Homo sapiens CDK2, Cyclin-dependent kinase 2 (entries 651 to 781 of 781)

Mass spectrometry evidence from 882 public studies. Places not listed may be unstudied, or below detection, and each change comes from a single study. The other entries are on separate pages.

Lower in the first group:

  PHLDA1 silencing vs control shRNA [human IMR-32 neuroblastoma cells stably transduced with shRNA lentivirus]: 2.3-fold (n=5)
  replicative senescent vs proliferative [NP-40-soluble fraction of human IMR90 lung fibroblasts]: 2.1-fold (n=4)
  replicative senescent vs proliferative, both ATP-supplemented [NP-40-soluble fraction of human IMR90 lung fibroblasts]: 1.9-fold (n=4)
  replicative senescent vs proliferative [total lysate of human IMR90 lung fibroblasts]: 1.9-fold (n=4)
  Inflachromene (5 days) vs untreated [proliferative early-passage human IMR90 lung fibroblasts]: 4.2-fold (n=3)
  serum starvation (0.01% FBS, 1 day) vs complete medium [proliferative early-passage human IMR90 lung fibroblasts]: 4.8-fold (n=3)
  Ngn2-induced neurons (18 days) vs hiPSCs [human hiPSC-derived Ngn2-induced neurons vs human hiPSCs]: 2-fold (n=2)
  day 7 of neuronal induction vs undifferentiated iPSCs [human iPSC-derived cells carrying doxycycline-inducible NGN2, cultured feeder-free]: 6.1-fold (n=3)
  day 14 of neuronal induction vs undifferentiated iPSCs [human iPSC-derived cells carrying doxycycline-inducible NGN2, cultured feeder-free]: 2.8-fold (n=3)
  passage 0 vs day 17 of differentiation [human induced pluripotent stem cells differentiated into keratinocytes in culture]: 1.7-fold (n=5)
  day 7 of neuronal differentiation vs undifferentiated iPSCs [human KOLF2.1J iPSCs differentiated into neurons in culture]: 3.7-fold (n=5)
  day 10 of neuronal differentiation vs undifferentiated iPSCs [human KOLF2.1J iPSCs differentiated into neurons in culture]: 7.5-fold (n=5)
  day 14 of neuronal differentiation vs undifferentiated iPSCs [human KOLF2.1J iPSCs differentiated into neurons in culture]: 12-fold (n=5)
  day 21 of neuronal differentiation vs undifferentiated iPSCs [human KOLF2.1J iPSCs differentiated into neurons in culture]: 11-fold (n=5)
  day 28 of neuronal differentiation vs undifferentiated iPSCs [human KOLF2.1J iPSCs differentiated into neurons in culture]: 15-fold (n=5)
  day 5 vs day 0 of doxycycline-induced NGN3 differentiation [human NGN3-inducible iPSC-derived neurons (NGN3m line) differentiated in culture]: quantified only in Day 0 (n=3)
  day 4 of differentiation vs day 0 iPSCs [human Ff-I01 iPSCs differentiated into hepatocyte-like cells in 2D culture]: 1.5-fold (n=2)
  day 7 of differentiation vs day 0 iPSCs [human Ff-I01 iPSCs differentiated into hepatocyte-like cells in 2D culture]: 1.6-fold (n=3)
  day 9 of differentiation vs day 0 iPSCs [human Ff-I01 iPSCs differentiated into hepatocyte-like cells in 2D culture]: 1.5-fold (n=3)
  day 11 of differentiation vs day 0 iPSCs [human Ff-I01 iPSCs differentiated into hepatocyte-like cells in 2D culture]: 1.5-fold (n=3)
  basal-out suspension culture vs Matrigel culture, both in differentiation medium for 6 days [human jejunal enteroids derived from adult stem cells]: 4.6-fold (n=4)
  apical-out suspension culture vs Matrigel culture, both in differentiation medium for 6 days [human jejunal enteroids derived from adult stem cells]: 17-fold (n=4)
  chronic BRAF-inhibitor resistant vs parental, both DMSO-treated [human K029A melanoma cells]: 3-fold (n=3)
  PMA vs untreated, in SNORD98-inactivated cells [human K562 cells with SNORD98 gene inactivated]: 1.6-fold (n=4)
  PMA vs untreated, in SNORD91A-inactivated cells [human K562 cells with SNORD91A gene inactivated]: 1.8-fold (n=4)
  differentiation day 1 (24 h) vs proliferating myoblasts (day -1) [immortalized human KM155C25 skeletal muscle satellite cells]: 1.4-fold (n=3)
  differentiation day 2 (48 h) vs proliferating myoblasts (day -1) [immortalized human KM155C25 skeletal muscle satellite cells]: 1.8-fold (n=3)
  differentiation day 3 (72 h) vs proliferating myoblasts (day -1) [immortalized human KM155C25 skeletal muscle satellite cells]: 1.9-fold (n=3)
  differentiation day 4 (96 h) vs proliferating myoblasts (day -1) [immortalized human KM155C25 skeletal muscle satellite cells]: 1.9-fold (n=3)
  LNCaP prostate cancer cells vs benign RWPE-1 cells, both in MEM [human LNCaP prostate cancer cells vs human RWPE-1 benign prostate epithelial cells]: 2.4-fold (n=3)
  10 nM R1881 vs ethanol vehicle [human LNCaP cells grown in charcoal-stripped serum medium]: 1.8-fold (n=3)
  compound T (48 h) vs DMSO [human LNCaP cells]: 2.2-fold (n=3)
  day 15 of differentiation vs day 0, wild type [human LUHMES cells differentiated towards neurons in culture]: 3.1-fold (n=3)
  FGF2 (24 h) vs control [human MCF-7 breast cancer cells]: 1.5-fold (n=3)
  STARD7 shRNA knockdown vs control shRNA [human MCF7 breast cancer cells]: 1.9-fold (n=3)
  palbociclib (7 days) vs DMSO, in serum-containing medium [human MDA-MB-231 breast cancer cells]: 1.4-fold (n=2)
  palbociclib (7 days) vs DMSO, serum-free medium for the last 24 h [human MDA-MB-231 breast cancer cells]: 1.4-fold (n=3)
  radioresistant vs parental (radiosensitive) [human MDA-MB-231 triple-negative breast cancer cells]: 1.8-fold (n=3)
  doxycycline-induced EWSR1-FLI1 knockdown vs untreated [human MHH-ES-1 Ewing sarcoma cells with doxycycline-inducible EWSR1-FLI1 shRNA]: 5.2-fold (n=3)
  JPH203 vs untreated [human MIA PaCa-2 pancreatic cancer cells]: 1.5-fold (n=3)
  palbociclib (24 h) vs DMSO [human MM.1S multiple myeloma cells]: 1.4-fold (n=2)
  YKL-06-102 (24 h) vs DMSO [human MM.1S multiple myeloma cells]: 1.3-fold (n=2)
  crenolanib plus HPI-1 combination vs DMSO control [human MOLM-14 acute myeloid leukemia cells]: 1.4-fold (n=3)
  100 nM crenolanib vs DMSO control [extracellular vesicles secreted by human MOLM-14 acute myeloid leukemia cells]: 1.6-fold (n=3)
  10 nM crenolanib plus 50 nM HPI-1 vs DMSO control [extracellular vesicles secreted by human MOLM-14 acute myeloid leukemia cells]: 1.7-fold (n=3)
  ALKAL2 with lorlatinib vs ALKAL2 alone, 24 h [human NB1 neuroblastoma cells]: 1.6-fold (n=2)
  SKAP2 knockout vs wild type [human NB4 promyelocytic leukemia cells differentiated with ATRA for 7 days]: 2.4-fold (n=3)
  IFN-γ (48 h) vs no IFN-γ, both with PTP4A1 siRNA [human NCI-H1944 lung adenocarcinoma cells]: 1.4-fold (n=3)
  day 59 duct-like organoids vs day 13 pancreatic progenitors [pancreatic cells differentiated in vitro from human embryonic stem cell line HUES8]: 1.4-fold (n=3)
  PC3 prostate cancer cells vs benign RWPE-1 cells, both in MEM [human PC3 prostate cancer cells vs human RWPE-1 benign prostate epithelial cells]: 2.5-fold (n=3)
  compound T (48 h) vs DMSO [human PC3 cells]: 2.3-fold (n=3)
  β-boswellic acid (50 µM, 48 h) vs untreated [human PC-3 prostate cancer cells]: 2-fold (n=3)
  doxycycline-induced EWSR1-FLI1 knockdown vs untreated [human POE Ewing sarcoma cells with doxycycline-inducible EWSR1-FLI1 shRNA]: 1.6-fold (n=3)
  doxycycline-induced EWSR1-FLI1 knockdown vs untreated [human RD-ES Ewing sarcoma cells with doxycycline-inducible EWSR1-FLI1 shRNA]: 1.7-fold (n=3)
  day 3 vs day 0 of neuronal induction, 2D culture [human ReNcell neural stem cells differentiated into neurons]: 2.3-fold (n=2)
  day 8 vs day 0 of neuronal induction, 2D culture [human ReNcell neural stem cells differentiated into neurons]: 3.1-fold (n=2)
  day 18 vs day 0 of neuronal induction, 2D culture [human ReNcell neural stem cells differentiated into neurons]: 2.4-fold (n=2)
  day 3 vs day 0 of neuronal induction, 3D culture [human ReNcell neural stem cells differentiated into neurons]: 1.6-fold (n=2); this study has 2 more such comparisons
  10 µM TBBPA vs DMSO (8 days) [in vitro differentiated human SGBS adipocytes]: 1.9-fold (n=4)
  10 µM TCBPA vs DMSO (8 days) [in vitro differentiated human SGBS adipocytes]: 2.1-fold (n=4)
  differentiated vs undifferentiated, wild type [human SH-SY5Y neuroblastoma cells]: 1.8-fold (n=3)
  retinoic acid in 10% FBS for 6 days vs undifferentiated [human SH-SY5Y neuroblastoma cells]: 1.6-fold (n=3)
  retinoic acid then retinoic acid plus TPA in 10% FBS for 6 days vs undifferentiated [human SH-SY5Y neuroblastoma cells]: 2.3-fold (n=3)
  retinoic acid then retinoic acid plus TPA in 3% FBS for 6 days vs undifferentiated [human SH-SY5Y neuroblastoma cells]: 1.5-fold (n=3)
  differentiation for 10 days vs undifferentiated, wild type [human SH-SY5Y neuroblastoma cells]: 3.5-fold (n=3)
  DOT1L inhibitor plus EZH2 inhibitor vs DMSO [human SU-DHL-6 diffuse large B cell lymphoma cells]: 1.6-fold (n=4)
  FB23-2 (8 µM, 24 h) vs DMSO [patient-derived SU-DIPGXIII diffuse midline glioma cells]: 4.6-fold (n=3)
  day 60 vs day 40 [intact dorsal forebrain-enriched telencephalic organoids grown from human H9 embryonic stem cells]: 1.4-fold (n=3)
  PMA-differentiated M0 macrophages vs undifferentiated THP-1 monocytes [PMA-differentiated human THP-1 macrophages vs human THP-1 cells]: 3.5-fold (n=3)
  Nutlin-3a (24 h) vs DMSO, in RFX7 knock-out cells [human U2OS osteosarcoma cells]: 1.7-fold (n=10)
  CPSF6 knockdown vs non-silencing control, both at 39 °C [human U-2 OS osteosarcoma cells]: 1.5-fold (n=4)
  1 mM glyoxal (48 h) vs untreated [primary human umbilical vein endothelial cells (HUVEC)]: 1.6-fold (n=4)
  TBXT-inhibiting DARPin D4 vs control DARPin E3_5, both with non-targeting sgRNA [human UM-Chor1 chordoma cells expressing Cas9]: 1.8-fold (n=3)
  TBXT-inhibiting DARPin D4 vs control DARPin E3_5, both with IGFBP3 knockout [human UM-Chor1 chordoma cells expressing Cas9]: 1.8-fold (n=3)
  TA shRNA knockdown vs no knockdown, both with doxycycline for 9 days [human WaGa Merkel cell carcinoma cells]: 2.3-fold (n=3)
  TA shRNA knockdown vs wild type (10 days) [human WaGa Merkel cell carcinoma cells]: 2.1-fold (n=3)
  aging vs control [human WI-38 fibroblast cells]: 2.7-fold

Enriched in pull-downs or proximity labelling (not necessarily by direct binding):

  BirA*-GR pull-down vs BirA* alone, both with dexamethasone [BioID streptavidin pull-downs of BirA*-GR from human Flp-In T-REx 293 cells vs streptavidin pull-downs of BirA* control from human Flp-In T-REx 293 cells]: 7.8-fold (n=2)
  GFP-METTL9 pull-down vs GFP alone [GFP-Trap pull-downs from human HEK-293 T-REx Flp-In cells]: 3.9-fold (n=3)
  GFP-MGF360-21R pull-down vs GFP alone [anti-GFP pull-downs from human HEK293 cells infected with ASFV]: 2.4-fold (n=3)
  XO44 probe pull-down vs no-probe control [XO44 probe pull-downs from human HEK293T cells]: quantified only in Probe only (n=2)
  TurboID::SQSTM1 pull-down vs TurboID alone [streptavidin pull-downs of biotinylated proteins from human HEK-293T cells transduced with lentiviral constructs]: 2.6-fold (n=4)
  POU5F1B-HA pull-down vs GFP control [anti-HA pull-downs from human HT29 colorectal cancer cells with doxycycline-induced transgene]: 2.9-fold (n=3)
  SOX11 antibody pull-down vs IgG control [anti-SOX11 or IgG co-immunoprecipitations from formaldehyde-crosslinked human JeKo-1 mantle cell lymphoma cells]: 2.7-fold (n=3)
  probe XO44 (2 µM, 1 h) vs DMSO [probe-labelled proteins enriched by NeutrAvidin pull-down from human Jurkat cells]: 9.6-fold (n=3)
  probe 5a (2 µM, 1 h) vs DMSO [probe-labelled proteins enriched by NeutrAvidin pull-down from human Jurkat cells]: 10-fold (n=3)
  probe 5b (2 µM, 1 h) vs DMSO [probe-labelled proteins enriched by NeutrAvidin pull-down from human Jurkat cells]: 2.7-fold (n=3)
  probe 5c (2 µM, 1 h) vs DMSO [probe-labelled proteins enriched by NeutrAvidin pull-down from human Jurkat cells]: 7-fold (n=3); this study has 4 more such comparisons
  GFP-PRICKLE1 pull-down vs GFP alone [anti-GFP pull-downs from human MDA-MB-231 breast cancer cells stably expressing GFP or GFP-PRICKLE1]: quantified only in GFP-PRICKLE1 (n=2)
  EVI1 IP vs IgG IP, in 4x PLASS control cells [anti-EVI1 immunoprecipitates from nuclear lysates of human MUTZ3 cells vs IgG control immunoprecipitates from nuclear lysates of human MUTZ3 cells]: quantified only in EVI1 IP PLASS (n=3)
  XO44 probe vs DMSO without probe [streptavidin pull-downs from human MV4-11 cells]: 50-fold (n=2)
  XO44 probe vs no-probe vehicle [XO44 probe pull-downs from human MV4-11 cells]: quantified only in Probe only (n=2)
  XO44 probe vs no probe [XO44 probe pull-downs from human MV4-11 cells]: quantified only in Probe only (n=2)
  1 µM XO44 probe vs no probe (DMSO only) [XO44 probe pull-downs from human MV4-11 cells]: 21-fold (n=2)
  TurboID-TAp53β pull-down vs TurboID alone [streptavidin pull-downs from human U2OS Flp-In T-REx cells expressing TurboID fusions, induced with tetracycline for 24 h]: 2.8-fold (n=3)
  TurboID-Δ133p53α pull-down vs TurboID alone [streptavidin pull-downs from human U2OS Flp-In T-REx cells expressing TurboID fusions, induced with tetracycline for 24 h]: 3.1-fold (n=3)
  TurboID-Δ40p53α pull-down vs TurboID alone [streptavidin pull-downs from human U2OS Flp-In T-REx cells expressing TurboID fusions, induced with tetracycline for 24 h]: 6.2-fold (n=3)

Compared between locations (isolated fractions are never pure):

  immune-enriched vs tumor-enriched cellular neighborhood [archival FFPE triple-negative breast cancer tissue, laser-microdissected cellular neighborhoods]: 1.5-fold lower (n=4)
  CAF secretome vs colorectal cancer cell secretome [Homo sapiens culture medium]: 1.5-fold lower (n=9)
  nucleus vs cytosol, resting cells [Homo sapiens CD4+ T cells]: 4.8-fold lower (n=3)
  membrane/organelle fraction vs cytosol, resting cells [Homo sapiens CD4+ T cells]: 3.1-fold lower (n=3)
  exomeres vs extracellular vesicle pellet, 2D culture [conditioned medium of human DiFi colorectal cancer cells]: quantified only in EV pellet 2D (n=3)
  supermeres vs extracellular vesicle pellet, 2D culture [conditioned medium of human DiFi colorectal cancer cells]: quantified only in EV pellet 2D (n=3)
  immortalized HCMEC/D3 cells vs primary HBMVEC [Homo sapiens]: 2-fold higher (n=3)
  microsomes vs cell lysate [human HEK293T cells expressing cleavable epitope-tagged REEP5]: 1.4-fold lower (n=3)
  microsomes vs cell lysate [human HEK293T cells expressing cleavable epitope-tagged SEC61b]: 1.5-fold lower (n=3)
  HepG2 cells vs PH5CH hepatocytes [Homo sapiens]: 4.5-fold lower (n=3)
  Huh-7 Lunet hepatoma cells vs HEK293 cells [Homo sapiens]: 1.9-fold lower (n=4)
  hiPS cells vs HEK293 cells, both carrying inducible KRAB-dCas9 [Homo sapiens]: 2.5-fold lower (n=3)
  KURAMOCHI vs CAOV3 cells [Homo sapiens]: 2.4-fold lower (n=6)
  liver sinusoidal endothelial cells vs hepatocytes [Homo sapiens]: 10-fold higher (n=3)
  MoVes vs small EVs [extracellular vesicles from human MDA-MB-231 breast cancer cells]: 2.5-fold lower (n=3)
  hSYN1::dTomato+ neurons vs SOX2::EGFP+ progenitors at day 40 [Homo sapiens]: 2.2-fold lower (n=3)
  hSYN1::dTomato+ neurons vs SOX2::EGFP+ progenitors at day 60 [Homo sapiens]: 2.4-fold lower (n=3)
  hSYN1::dTomato+ neurons vs SOX2::EGFP+ progenitors at day 90 [Homo sapiens]: 2.1-fold lower (n=3)
  hSYN1::dTomato+ neurons vs SOX2::EGFP+ progenitors at day 120 [Homo sapiens]: 2.1-fold lower (n=3)
  PC3 vs 22RV1 cells, both vehicle controls in full medium [Homo sapiens]: 2.1-fold lower (n=2)
  RKO cells vs iPSCs [Homo sapiens]: 2.9-fold higher (n=3)
  RS4;11 B-ALL cells vs EBV B lymphoblastoid cells [Homo sapiens cell surface]: 3.4-fold lower (n=3)

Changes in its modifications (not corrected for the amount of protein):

  T14 phosphorylation (P24941): pancreatic tumor vs non-tumor tissue [human pancreatic tissue]: 4.5-fold higher (n=15)
  T14 phosphorylation (P24941): differentiated adipocytes (solvent) vs preadipocytes [differentiated human SGBS adipocytes at day 12 vs human SGBS preadipocytes]: 2.9-fold lower (n=4)
  T14 and/or Y15 phosphorylation (P24941): ETC-159 (56 h) vs vehicle [orthotopic xenograft tumours of human HPAF-II pancreatic cancer cells in NSG mice]: 4.2-fold lower (n=5)
  Y15 tyrosine phosphorylation (P24941): CSK inhibitor (120 min) vs DMSO [human HBL1 B-cell lymphoma cells]: 1.5-fold higher (n=3)
  Y15 phosphorylation (P24941): 14H SGK inhibitor vs DMSO, both with IGF1 [human HEK293 cells]: 1.8-fold higher (n=3)
  Y15 phosphorylation (P24941): 500 nM HSND80 (4 h) vs DMSO [human MDA-MB-231 breast cancer cells]: 2-fold higher (n=4)
  Y15 phosphorylation (P24941): 18 nM carfilzomib (24 h) vs DMSO [human MM.1S multiple myeloma cells]: 4.6-fold lower (n=3)
  Y15 phosphotyrosine (P24941): BTK L528W vs wild-type BTK, both DMSO-treated [human TMD8 lymphoma cells expressing BTK]: 1.6-fold higher (n=2)
  Y15 phosphotyrosine (P24941): pirtobrutinib vs DMSO in wild-type BTK cells [human TMD8 lymphoma cells expressing BTK]: 2.9-fold higher (n=2)
  Y15 phosphotyrosine (P24941): pirtobrutinib vs DMSO in BTK L528W cells [human TMD8 lymphoma cells expressing BTK]: 1.8-fold higher (n=3)
  Y15 tyrosine phosphorylation (P24941): 3-IB-PP1 (15 min) vs DMSO [human TMD8 B-cell lymphoma cells expressing analog-sensitive CSK-T266G]: 1.5-fold lower (n=2)
  Y15 phosphorylation (P24941): SP600125 (10 µM, 48 h) vs DMSO [human U2OS cells]: 1.3-fold higher (n=3)